5568499 (Serine/threonine-protein phosphatase PGAM5, mitochondrial), Aedes aegypti

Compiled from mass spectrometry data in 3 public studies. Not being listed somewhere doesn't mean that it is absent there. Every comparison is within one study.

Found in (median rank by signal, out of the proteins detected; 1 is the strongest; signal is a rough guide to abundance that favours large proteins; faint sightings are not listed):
• Aag-2 cells | #660 of 1400 (1 study)
• Aag-2 cells (Aedes aegypti with Chikungunya virus) | #660 of 1300 (1 study)
• midgut | #1500 of 2900 (1 study)

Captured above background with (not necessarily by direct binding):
• anti-V5 pull-downs from Aedes aegypti AF5 cells stably expressing a V5-tagged protein; V5-ZIKV anchored capsid AC pull-down vs V5-eGFP pull-down: quantified only in capsid AC (n=3)